## Rnf214 (Ring finger protein 214) in Rattus norvegicus

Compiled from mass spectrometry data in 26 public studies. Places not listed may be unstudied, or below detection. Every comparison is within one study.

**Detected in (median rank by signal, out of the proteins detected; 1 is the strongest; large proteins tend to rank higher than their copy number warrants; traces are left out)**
• spermatids  no. 1400 of 4200 (1 study)
• spermatocytes  no. 1500 of 4300 (1 study)
• cerebellar white matter  no. 1700 of 4900 (1 study)
• Sertoli cells  no. 1800 of 4400 (1 study)
• neurointermediate lobe of pituitary  no. 2300 of 7000 (1 study)
• atrial cardiomyocytes  no. 1800 of 4400 (1 study)
• brain  no. 2200 of 6100 (2 studies, 1700 to 2700)
• spinal cord  no. 2300 of 6700 (2 studies, 2000 to 2700)
• frontal cortex  no. 2200 of 5800 (2 studies, 1300 to 3200)
• cerebellum molecular layer  no. 2200 of 5100 (1 study)
• hippocampus  no. 2200 of 5200 (6 studies, 1300 to 2700)
• cortical neurons  no. 2100 of 4700 (1 study)
• nucleus accumbens  no. 2400 of 5900 (2 studies, 1500 to 3400)
• medial prefrontal cortex  no. 2200 of 4500 (1 study)
• medial amygdala  no. 2200 of 4500 (1 study)
• heart  no. 3100 of 6700 (1 study)
• cultured neuronal cells  no. 3300 of 6300 (1 study)
• primitive heart tube  no. 3600 of 7100 (1 study)
• heart primordium  no. 3700 of 7200 (1 study)
• left ventricle  no. 3200 of 5400 (1 study)
• right ventricle  no. 3400 of 5300 (1 study)
• right atrium  no. 4000 of 5700 (1 study)
• INS-1E cells  no. 7000 of 10000 (1 study)

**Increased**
• membrane-enriched fraction of rat L6 myoblast cell line differentiated into myotubes; 7-day myotubes vs undifferentiated myoblasts: 1.4x (n=3)

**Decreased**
• right cerebral cortex of adult rats; MCAO with 7 days reperfusion vs sham: 1.6x (n=4)